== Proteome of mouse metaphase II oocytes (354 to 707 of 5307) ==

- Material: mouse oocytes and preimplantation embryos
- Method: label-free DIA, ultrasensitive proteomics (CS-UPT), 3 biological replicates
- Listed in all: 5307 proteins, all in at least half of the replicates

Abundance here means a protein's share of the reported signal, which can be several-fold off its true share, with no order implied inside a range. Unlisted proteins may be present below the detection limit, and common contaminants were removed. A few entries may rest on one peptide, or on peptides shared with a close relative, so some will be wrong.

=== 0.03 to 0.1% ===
- Lysophosphatidylserine lipase ABHD12 (Abhd12)
- Cytoplasmic aconitate hydratase (Aco1)
- Aconitate hydratase, mitochondrial (Aco2)
- Adenosine kinase (Adk)
- Proteasomal ubiquitin receptor ADRM1 (Adrm1)
- A-kinase anchor protein 12 (Akap12)
- Annexin A6 (Anxa6)
- AP-1 complex subunit beta-1 (Ap1b1)
- Outer mitochondrial transmembrane helix translocase (Atad1)
- Autophagy-related protein 16-1 (Atg16l1)
- Sodium/potassium-transporting ATPase subunit alpha-1 (Atp1a1)
- Renin receptor (Atp6ap2)
- V-type proton ATPase subunit d 1 (Atp6v0d1)
- V-type proton ATPase catalytic subunit A (Atp6v1a)
- V-type proton ATPase subunit E 1 (Atp6v1e1)
- Transcription factor BTF3 homolog 4 (Btf3l4)
- Carbonyl reductase [NADPH] 1 (Cbr1)
- Coiled-coil domain-containing protein 110 (Ccdc110)
- T-complex protein 1 subunit delta (Cct4)
- Complement decay-accelerating factor, GPI-anchored (Cd55)
- Cyclin-dependent kinase 1 (Cdk1)
- Protein CDV3 (Cdv3)
- Choline dehydrogenase, mitochondrial (Chdh)
- Citron Rho-interacting kinase (Cit)
- UMP-CMP kinase (Cmpk1)
- COP9 signalosome complex subunit 7a (Cops7a)
- Cytochrome c oxidase subunit 5A, mitochondrial (Cox5a)
- Exportin-2 (Cse1l)
- Cullin-4B (Cul4b)
- Cytochrome c, somatic (Cycs)
- Protein DDI1 homolog 2 (Ddi2)
- ATP-dependent RNA helicase DDX1 (Ddx1)
- Protein diaphanous homolog 1 (Diaph1)
- Dihydrolipoyllysine-residue acetyltransferase component of pyruvate dehydrogenase complex, mitochondrial (Dlat)
- Dynein axonemal assembly factor 5 (Dnaaf5)
- DnaJ homolog subfamily A member 1 (Dnaja1)
- DnaJ homolog subfamily A member 4 (Dnaja4)
- Developmental pluripotency-associated protein 3 (Dppa3)
- Emopamil-binding protein-like (Ebpl)
- Evolutionarily conserved signaling intermediate in Toll pathway, mitochondrial (Ecsit)
- Eukaryotic translation initiation factor 2 subunit 1 (Eif2s1)
- Eukaryotic translation initiation factor 2 subunit 3, Y-linked (Eif2s3y)
- Eukaryotic translation initiation factor 3 subunit A (Eif3a)
- Eukaryotic initiation factor 4A-II (Eif4a2)
- Eukaryotic translation initiation factor 4E type 1B (Eif4e1b)
- Eukaryotic translation initiation factor 4E type 3 (Eif4e3)
- Eukaryotic translation initiation factor 6 (Eif6)
- Endoplasmic reticulum resident protein 29 (Erp29)
- Electron transfer flavoprotein subunit beta (Etfb)
- Exocyst complex component 5 (Exoc5)
- Neutral alpha-glucosidase AB (Ganab)
- COP9 signalosome complex subunit 1 (Gps1)
- Translation factor Guf1, mitochondrial (Guf1)
- Heterogeneous nuclear ribonucleoproteins A2/B1 (Hnrnpa2b1)
- Heat shock-related 70 kDa protein 2 (Hspa2)
- E3 ubiquitin-protein ligase HUWE1 (Huwe1)
- Isocitrate dehydrogenase [NADP] cytoplasmic (Idh1)
- Immunoglobulin-binding protein 1 (Igbp1)
- Insulin-like growth factor 2 mRNA-binding protein 3 (Igf2bp3)
- Jupiter microtubule associated homolog 2 (Jpt2)
- Lysine-specific demethylase 2B (Kdm2b)
- KH homology domain-containing protein 1A (Khdc1a/Khdc1c)
- Laminin subunit beta-1 (Lamb1)
- Lysosome-associated membrane glycoprotein 1 (Lamp1)
- Glutathione S-transferase LANCL1 (Lancl1)
- Protein lin-54 homolog (Lin54)
- Ligand of Numb protein X 2 (Lnx2)
- Leucine-rich repeat-containing protein 59 (Lrrc59)
- Lysophospholipase-like protein 1 (Lyplal1)
- Mitogen-activated protein kinase 3 (Mapk3)
- Methionine adenosyltransferase 2 subunit beta (Mat2b)
- NAD-dependent malic enzyme, mitochondrial (Me2)
- U3 small nucleolar ribonucleoprotein protein MPP10 (Mphosph10)
- Myosin-10 (Myh10)
- Myosin-11 (Myh11)
- Nexilin (Nexn)
- Neurolysin, mitochondrial (Nln)
- NACHT, LRR and PYD domains-containing protein 4B (Nlrp4b)
- Nuclear pore complex protein Nup85 (Nup85)
- Nuclear pore complex protein Nup93 (Nup93)
- Oocyte-secreted protein 1 (Oosp1)
- Oviduct-specific glycoprotein (Ovgp1)
- Protein mono-ADP-ribosyltransferase PARP12 (Parp12)
- Pyruvate carboxylase, mitochondrial (Pc)
- Pyruvate dehydrogenase E1 component subunit alpha, somatic form, mitochondrial (Pdha1)
- Pyruvate dehydrogenase E1 component subunit beta, mitochondrial (Pdhb)
- Pyridoxal-dependent decarboxylase domain-containing protein 1 (Pdxdc1)
- Chronophin (Pdxp)
- Prefoldin subunit 1 (Pfdn1)
- Prefoldin subunit 2 (Pfdn2)
- Phosphatidylinositol 3-kinase regulatory subunit alpha (Pik3r1)
- Presequence protease, mitochondrial (Pitrm1)
- Placenta-specific gene 8 protein (Plac8)
- Tissue-type plasminogen activator (Plat)
- Plexin-B2 (Plxnb2)
- Serine/threonine-protein phosphatase 2B catalytic subunit beta isoform (Ppp3cb)
- Proline dehydrogenase 1, mitochondrial (Prodh)
- Protein PRRC2C (Prrc2c)
- Proteasome subunit alpha type-1 (Psma1)
- Proteasome subunit alpha type-6 (Psma6)
- Proteasome subunit alpha type-7 (Psma7)
- 26S proteasome regulatory subunit 4 (Psmc1)
- 26S proteasome regulatory subunit 7 (Psmc2)
- Glutamine--tRNA ligase (Qars1)
- Dihydropteridine reductase (Qdpr)
- Rab3 GTPase-activating protein non-catalytic subunit (Rab3gap2)
- Ras-related protein Rab-5C (Rab5c)
- Rac GTPase-activating protein 1 (Racgap1)
- Small ribosomal subunit protein RACK1 (Rack1)
- Ran-specific GTPase-activating protein (Ranbp1)
- E3 ubiquitin-protein ligase RNF123 (Rnf123)
- E3 ubiquitin-protein ligase RNF185 (Rnf185)
- RNA polymerase II-associated protein 1 (Rpap1)
- Large ribosomal subunit protein uL11 (Rpl12)
- Large ribosomal subunit protein eL14 (Rpl14)
- Large ribosomal subunit protein eL15 (Rpl15)
- Large ribosomal subunit protein uL22 (Rpl17)
- Large ribosomal subunit protein eL19 (Rpl19)
- Large ribosomal subunit protein eL22 (Rpl22)
- Large ribosomal subunit protein uL23 (Rpl23a)
- Large ribosomal subunit protein eL27 (Rpl27)
- Large ribosomal subunit protein uL15 (Rpl27a)
- Large ribosomal subunit protein eL29 (Rpl29)
- Large ribosomal subunit protein eL31 (Rpl31)
- Large ribosomal subunit protein eL33 (Rpl35a)
- Large ribosomal subunit protein uL4 (Rpl4)
- Small ribosomal subunit protein uS17 (Rps11)
- Small ribosomal subunit protein uS9 (Rps16)
- Small ribosomal subunit protein uS13 (Rps18)
- Small ribosomal subunit protein eS19 (Rps19)
- Small ribosomal subunit protein eS1 (Rps3a)
- Small ribosomal subunit protein uS7 (Rps5)
- Small ribosomal subunit protein eS6 (Rps6)
- Small ribosomal subunit protein eS7 (Rps7)
- Ras-related GTP-binding protein A (Rraga)
- RNA-splicing ligase RtcB homolog (Rtcb)
- RuvB-like 2 (Ruvbl2)
- Protein S100-A9 (S100a9)
- Succinate dehydrogenase [ubiquinone] iron-sulfur subunit, mitochondrial (Sdhb)
- Vesicle-trafficking protein SEC22b (Sec22b)
- Protein transport protein Sec23A (Sec23a)
- Protein transport protein Sec31A (Sec31a)
- Protein sel-1 homolog 1 (Sel1l)
- Tricarboxylate transport protein, mitochondrial (Slc25a1)
- Amino acid transporter heavy chain SLC3A2 (Slc3a2)
- Stomatin-like protein 2, mitochondrial (Stoml2)
- Striatin (Strn)
- Syntaxin-17 (Stx17)
- Transmembrane emp24 domain-containing protein 10 (Tmed10)
- Thiopurine S-methyltransferase (Tpmt)
- Transcription intermediary factor 1-beta (Trim28)
- Tubulin alpha-3 chain (Tuba3a)
- Thioredoxin reductase 1, cytoplasmic (Txnrd1)
- SUMO-activating enzyme subunit 2 (Uba2)
- Ubiquitin-conjugating enzyme E2 N (Ube2n)
- Ubiquitin-conjugating enzyme E2 S (Ube2s)
- Ubiquitin-conjugating enzyme E2 variant 2 (Ube2v2)
- E3 ubiquitin-protein ligase UBR4 (Ubr4)
- Cytochrome b-c1 complex subunit 1, mitochondrial (Uqcrc1)
- Cytochrome b-c1 complex subunit 2, mitochondrial (Uqcrc2)
- Ubiquitin carboxyl-terminal hydrolase 15 (Usp15)
- Ubiquitin carboxyl-terminal hydrolase 19 (Usp19)
- Ubiquitin carboxyl-terminal hydrolase 5 (Usp5)
- Ubiquitin carboxyl-terminal hydrolase 9X (Usp9x)
- Vesicle-associated membrane protein 7 (Vamp7)
- Non-selective voltage-gated ion channel VDAC2 (Vdac2)
- Vacuolar protein sorting-associated protein 4A (Vps4a)
- WD repeat-containing protein 82 (Wdr82)
- 14-3-3 protein eta (Ywhah)
- Zygote arrest protein 1 (Zar1)

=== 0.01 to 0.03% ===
- Acyl-coenzyme A thioesterase 8 (Acot8)
- Long-chain-fatty-acid--CoA ligase 1 (Acsl1)
- Alpha-actinin-4 (Actn4)
- Actin-related protein 2 (Actr2)
- Disintegrin and metalloproteinase domain-containing protein 10 (Adam10)
- ADP-ribosylhydrolase ARH1 (Adprh)
- Afadin (Afdn)
- AH receptor-interacting protein (Aip)
- Akirin-2 (Akirin2)
- Methylmalonate-semialdehyde/malonate-semialdehyde dehydrogenase [acylating], mitochondrial (Aldh6a1)
- Acidic leucine-rich nuclear phosphoprotein 32 family member A (Anp32a)
- Acidic leucine-rich nuclear phosphoprotein 32 family member B (Anp32b)
- AP-1 complex subunit mu-1 (Ap1m1)
- AP-2 complex subunit mu (Ap2m1)
- ADP-ribosylation factor-like protein 3 (Arl3)
- Actin-related protein 2/3 complex subunit 3 (Arpc3)
- Actin-related protein 2/3 complex subunit 4 (Arpc4)
- Actin-related protein 2/3 complex subunit 5-like protein (Arpc5l)
- Histone chaperone ASF1B (Asf1b)
- Autophagy protein 5 (Atg5)
- Sarcoplasmic/endoplasmic reticulum calcium ATPase 2 (Atp2a2)
- ATP synthase F(1) complex subunit delta, mitochondrial (Atp5f1d)
- ATP synthase F(0) complex subunit e, mitochondrial (Atp5me)
- V-type proton ATPase subunit C 1 (Atp6v1c1)
- BolA-like protein 2 (Bola2)
- Cysteine--tRNA ligase, cytoplasmic (Cars1)
- Coiled-coil domain-containing protein 117 (Ccdc117)
- Coiled-coil domain-containing protein 6 (Ccdc6)
- T-complex protein 1 subunit epsilon (Cct5)
- Cyclin-dependent kinase 5 (Cdk5)
- Choline/ethanolaminephosphotransferase 1 (Cept1)
- Cingulin (Cgn)
- Mitochondrial disaggregase (Clpb)
- Clathrin light chain A (Clta)
- Clathrin light chain B (Cltb)
- Clusterin (Clu)
- Coatomer subunit beta (Copb1)
- Coatomer subunit gamma-1 (Copg1)
- COP9 signalosome complex subunit 2 (Cops2)
- COP9 signalosome complex subunit 8 (Cops8)
- Cytochrome c oxidase subunit 6B1 (Cox6b1)
- Carboxypeptidase A1 (Cpa1)
- CTP synthase 1 (Ctps1)
- Cullin-4A (Cul4a)
- Cytochrome c1, heme protein, mitochondrial (Cyc1)
- Dolichyl-diphosphooligosaccharide--protein glycosyltransferase subunit DAD1 (Dad1)
- DnaJ homolog subfamily A member 3, mitochondrial (Dnaja3)
- DnaJ homolog subfamily C member 7 (Dnajc7)
- Eukaryotic translation initiation factor 1A, X-chromosomal (Eif1ax)
- Translation initiation factor eIF2B subunit epsilon (Eif2b5)
- Eukaryotic translation initiation factor 2 subunit 2 (Eif2s2)
- Eukaryotic translation initiation factor 3 subunit J-A (Eif3j1)
- Eukaryotic translation initiation factor 4 gamma 1 (Eif4g1)
- Eukaryotic translation initiation factor 5 (Eif5)
- Eukaryotic translation initiation factor 5A-1 (Eif5a)
- Elongin-B (Elob)
- Protein FAM162A (Fam162a)
- Ubiquitin-like FUBI-ribosomal protein eS30 fusion protein (Fau)
- Ras GTPase-activating protein-binding protein 2 (G3bp2)
- Glycine--tRNA ligase (Gars1)
- Glycerol kinase (Gk)
- Glomulin (Glmn)
- Aspartate aminotransferase, cytoplasmic (Got1)
- Eukaryotic peptide chain release factor GTP-binding subunit ERF3B (Gspt2)
- Glutathione S-transferase P 1 (Gstp1)
- Glutathione S-transferase theta-2 (Gstt2)
- Glycogen [starch] synthase, muscle (Gys1)
- Histone H1.8 (H1.8)
- Histone H2A type 1-B (H2ac4/H2ac6/H2ac7/…)
- Trifunctional enzyme subunit alpha, mitochondrial (Hadha)
- Histidine--tRNA ligase, cytoplasmic (Hars1)
- Heterogeneous nuclear ribonucleoprotein A1 (Hnrnpa1)
- Heterogeneous nuclear ribonucleoproteins C1/C2 (Hnrnpc)
- Heat shock 70 kDa protein 4L (Hspa4l)
- Importin-5 (Ipo5)
- Ragulator complex protein LAMTOR4 (Lamtor4)
- Mitochondrial proton/calcium exchanger protein (Letm1)
- Protein ERGIC-53 (Lman1)
- Phosphatidate phosphatase LPIN2 (Lpin2)
- Alpha-2-macroglobulin receptor-associated protein (Lrpap1)
- Volume-regulated anion channel subunit LRRC8E (Lrrc8e)
- U6 snRNA-associated Sm-like protein LSm1 (Lsm1)
- U6 snRNA-associated Sm-like protein LSm7 (Lsm7)
- LYR motif-containing protein 4 (Lyrm4)
- Mitotic spindle assembly checkpoint protein MAD2A (Mad2l1)
- Mitogen-activated protein kinase 1 (Mapk1)
- Lactadherin (Mfge8)
- Malectin (Mlec)
- Cytochrome c oxidase subunit 2 (Mtco2)
- C-1-tetrahydrofolate synthase, cytoplasmic (Mthfd1)
- Monofunctional C1-tetrahydrofolate synthase, mitochondrial (Mthfd1l)
- Phosphatidylinositol-3-phosphate phosphatase MTMR7 (Mtmr7)
- Unconventional myosin-Vb (Myo5b)
- Myogenin (Myog)
- N-alpha-acetyltransferase 35, NatC auxiliary subunit (Naa35)
- N-alpha-acetyltransferase 50 (Naa50)
- N-acetylated-alpha-linked acidic dipeptidase 2 (Naalad2)
- Nucleolin (Ncl)
- NADH-ubiquinone oxidoreductase 75 kDa subunit, mitochondrial (Ndufs1)
- Obscurin-like protein 1 (Obsl1)
- Obg-like ATPase 1 (Ola1)
- Oogenesin-1 (Oog1)
- Oocyte-secreted protein 3 (Oosp3)
- Proliferation-associated protein 2G4 (Pa2g4)
- Protein kinase C and casein kinase substrate in neurons protein 2 (Pacsin2)
- Presenilin-associated rhomboid-like protein, mitochondrial (Parl)
- PAX3- and PAX7-binding protein 1 (Paxbp1)
- Pterin-4-alpha-carbinolamine dehydratase (Pcbd1)
- Propionyl-CoA carboxylase beta chain, mitochondrial (Pccb)
- Programmed cell death protein 2-like (Pdcd2l)
- 3-phosphoinositide-dependent protein kinase 1 (Pdpk1)
- Na(+)/H(+) exchange regulatory cofactor NHE-RF3 (Pdzk1)
- Serine/threonine-protein phosphatase PGAM5, mitochondrial (Pgam5)
- Glucose 1,6-bisphosphate synthase (Pgm2l1)
- Phosphoinositide 3-kinase regulatory subunit 4 (Pik3r4)
- DNA-directed RNA polymerase II subunit RPB4 (Polr2d)
- POU domain, class 2, transcription factor 1 (Pou2f1)
- Protein phosphatase 1B (Ppm1b)
- Protein phosphatase 1 regulatory subunit 7 (Ppp1r7)
- Serine/threonine-protein phosphatase 2A 65 kDa regulatory subunit A beta isoform (Ppp2r1b)
- Guanine nucleotide-exchange factor SEC12 (Preb)
- Proteasome subunit alpha type-3 (Psma3)
- Proteasome subunit beta type-4 (Psmb4)
- 26S proteasome non-ATPase regulatory subunit 1 (Psmd1)
- 26S proteasome non-ATPase regulatory subunit 11 (Psmd11)
- Tyrosine-protein phosphatase non-receptor type 11 (Ptpn11)
- Poly(U)-binding-splicing factor PUF60 (Puf60)
- Ras-related protein Rab-18 (Rab18)
- Ras-related protein Rab-1A (Rab1a)
- Ras-related protein Rab-1B (Rab1b)
- Ras-related protein Rab-2A (Rab2a)
- Rab3 GTPase-activating protein catalytic subunit (Rab3gap1)
- UV excision repair protein RAD23 homolog B (Rad23b)
- Ras-related protein Rap-1A (Rap1a)
- Histone-binding protein RBBP7 (Rbbp7)
- Protein RCC2 (Rcc2)
- Retinol dehydrogenase 11 (Rdh11)
- Transforming protein RhoA (Rhoa)
- Regulator of microtubule dynamics protein 3 (Rmdn3)
- Large ribosomal subunit protein uL5 (Rpl11)
- Large ribosomal subunit protein eL20 (Rpl18a)
- Large ribosomal subunit protein eL24 (Rpl24)
- Large ribosomal subunit protein uL10 (Rplp0)
- Small ribosomal subunit protein eS12 (Rps12)
- Small ribosomal subunit protein uS3 (Rps3)
- Small ribosomal subunit protein eS8 (Rps8)
- Ribonucleoside-diphosphate reductase subunit M2 B (Rrm2b)
- RuvB-like 1 (Ruvbl1)
- Sorting and assembly machinery component 50 homolog (Samm50)
- Serine--tRNA ligase, cytoplasmic (Sars1)
- Spliceosome associated factor 3, U4/U6 recycling protein (Sart3)
- Sec1 family domain-containing protein 1 (Scfd1)
- Sterol carrier protein 2 (Scp2)
- Succinate dehydrogenase [ubiquinone] flavoprotein subunit, mitochondrial (Sdha)
- Protein transport protein Sec61 subunit beta (Sec61b)
- SERPINE1 mRNA-binding protein 1 (Serbp1)
- Paired amphipathic helix protein Sin3a (Sin3a)
- Ski oncogene (Ski)
- Solute carrier family 12 member 9 (Slc12a9)
- Probable RNA polymerase II nuclear localization protein SLC7A6OS (Slc7a6os)
- Staphylococcal nuclease domain-containing protein 1 (Snd1)
- Sorting nexin-3 (Snx3)
- Serine/arginine-rich splicing factor 3 (Srsf3)
- Serine/arginine-rich splicing factor 4 (Srsf4)
- E3 ubiquitin-protein ligase CHIP (Stub1)
- Small ubiquitin-related modifier 2 (Sumo2)
- Surfeit locus protein 4 (Surf4)
- Synaptojanin-1 (Synj1)
- TAR DNA-binding protein 43 (Tardbp)
- Transmembrane 9 superfamily member 2 (Tm9sf2)
- Transmembrane protein 201 (Tmem201)
- TRAF-type zinc finger domain-containing protein 1 (Trafd1)
- Trafficking protein particle complex subunit 3 (Trappc3)
- Elongation factor Tu, mitochondrial (Tufm)
- Thioredoxin domain-containing protein 12 (Txndc12)
- Ubiquitin-conjugating enzyme E2 K (Ube2k)
- Cytochrome b-c1 complex subunit 7 (Uqcrb)
- Cytochrome b-c1 complex subunit 8 (Uqcrq)
- General vesicular transport factor p115 (Uso1)
- Ubiquitin carboxyl-terminal hydrolase 14 (Usp14)
- Ubiquitin carboxyl-terminal hydrolase 7 (Usp7)
- Prefoldin subunit 3 (Vbp1)
- Vacuolar protein sorting-associated protein 26A (Vps26a)
- Zinc finger protein 57 (Zfp57)